MGAL_10B089886, 40S ribosomal protein S12, Mytilus galloprovincialis

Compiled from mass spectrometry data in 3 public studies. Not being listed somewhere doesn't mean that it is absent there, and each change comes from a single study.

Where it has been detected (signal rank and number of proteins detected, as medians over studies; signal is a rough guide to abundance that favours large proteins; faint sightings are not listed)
* hemocytes | no. 140 of 1100 (1 study)
* gill | no. 320 of 3600 (1 study)
* oocytes | no. 310 of 2700 (1 study)